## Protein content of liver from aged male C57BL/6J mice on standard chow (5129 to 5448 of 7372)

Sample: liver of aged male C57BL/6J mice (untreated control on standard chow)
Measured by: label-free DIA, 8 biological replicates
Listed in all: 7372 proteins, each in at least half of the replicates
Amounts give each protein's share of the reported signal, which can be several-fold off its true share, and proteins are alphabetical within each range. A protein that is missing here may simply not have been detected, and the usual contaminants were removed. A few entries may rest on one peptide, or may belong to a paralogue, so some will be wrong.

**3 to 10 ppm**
Aaas; Abcc9; Abhd10; Abhd2; Abtb2; Adar; Adnp; Alg14; Alkbh6; Ammecr1l; Ap4m1; Ap5b1; Ap5z1; Arhgap25; Arhgap30.
Arhgap31; Arhgap42; Arhgap45; Arhgef18; Arl15; Arln; Ash2l; Aspn; Atg2a; Atp6v0a2; Atrx; Axin1; Baz1a; Bcap29; Bcar3.
Bcl9l; Bet1l; Bloc1s5; Bltp3b; Borcs6; C1galt1c1; Ca5b; Calcrl; Casp1; Cbx5; Cd2bp2; Cdc40; Cdc42bpg; Cdh13; Cdk5rap2.
Cdkn2c; Cemip2; Cetn2; Cetn3; Chd2; Chrne; Cldn2; Cldn5; Cln5; Cnot6l; Cops7b; Cpsf4; Crtc2; Csf1r; Cwc27.
D8Ertd738e; Daglb; Dapk1; Ddx20; Ddx27; Depdc7; Dgkz; Dhx32; Dicer1; Dip2b; Dlc1; Dock2; Dock4; Dok3; Dpy19l3.
Dtna; Edc3; Edem3; Elovl1; Elp5; Emg1; Eml3; Ephb4; Epn2; Erbb3; Eri3; Evl; Exoc6; Exog; F11.
Fam241b; Fcgr1; Fcn1; Fgl1; Fli1; Foxk1; Gba2; Gbp1/Gbp2; Gbp2; Gemin5; Gmds; Gnpda2; Gp1ba; Gpalpp1; Grk2.
Gtf2e2; Gtf2f2; Gtf3c5; Gtpbp6; Gucy1a1; H2-T23; Herc2; Hgfac; Hkdc1; Hmgn1; Hspa12b; Imp4; Impa2; Inppl1; IntS13.
Ints5; Iqsec1; Itga8; Jmjd6; Kdelr1; Kiaa2013; Kif2a; Klc2/Klc4; Klhdc4; Lage3; Lig3; Lipt2; Lpin1; Lrat; Lrrc41.
Lrrk2; Lxn; Mad2l1; Magi3; Map3k2; Map3k5; Map4k4/Mink1; Mark2; Mcm4; Mcm5; Mcur1; Meaf6; Mertk; Mettl13; Mettl9.
Mfsd10; Micu2; Mlkl; Morf4l1; Morf4l2; Mreg; Mrm2; Mrpl33; Mrpl57; Mta3; Mtmr1; Mtmr2; Myo5a; Myo9b; Myom1.
Ncald; Ncbp3; Ncf2; Ndufaf6; Nebl; Nectin3; Nf1; Nfx1; Nlrp4c; Nmd3; Nme6; Npm3; Nr2f2; Nrbp1; Nrf1.
Ntaq1; Ntmt1; Ig heavy chain V region 5-84 (P18525); Pacs1; Paox; Pard6b; Pcmtd2; Pdcl; Pdlim4; Pdzd8; Pfdn6; Phyhip; Pkig; Pkp4; Plcb1.
Plekhb1; Plpp6; Pnpla7; Pole3; Polg2; Polr1c; Polr2l; Ppic; Ppp1r2; Prpf38b; Ptpn3; Pusl1; Uncharacterized protein C1orf198 homolog (Q8C3W1); Uncharacterized protein KIAA1143 homolog (Q8K039); R3hdm2.
Rab13; Rab3a; Rabepk; Ralbp1; Ramac; Ranbp9; Rbbp5; Rbsn; Rfc3; Riok3; Riox2; Rnf170; Rpia; Rpl7l1; Rpp30.
Rps19bp1; Rraga; Rreb1; Rrp1; Rtf2; S1pr1; Sbno1/Sbno2; Scap; Sec22a; Selenoh; Siglec1; Sik3; Sipa1; Sirt4; Skap2.
Slc17a2; Slc17a4; Slc22a7; Slc25a35; Slc30a5; Slc39a4; Slc44a3; Smad4; Smg8; Smoc1; Smug1; Snupn; Sp1; Srek1; Srgap2.
St3gal3; Stk4; Stradb; Stxbp6; Syf2; Synpo; Taf12; Tamm41; Tbc1d13; Tbk1; Tbl3; Tecpr1; Terf2; Tesk2; Thoc3.
Thoc5; Tiam2; Timm17a; Tk2; Tle3/Tle1/Tle4; Tmcc1; Tmed3; Tmem192; Tmem259; Tmem41a; Tmem63b; Tp53bp1; Tprg1l; Treml1; Trex1.
Trim2; Trmt1l; Trmt6; Tsen34; Ttc27; Ttc7a; Tusc2; Tvp23b; Txnrd3; Tyk2; Ubap1; Ubl3; Upp1; Uqcc4; Usp25.
Usp46/Usp12; Usp6nl; Utp6; Vamp2; Vcam1; Vhl; Vma12; Vps53; Vps8; Vwf; Wdr45b; Wdr7; Wdr74; Ythdc2; Zfand1.
Zfyve27; Zhx2; Zmiz2; Znf512; Znf830.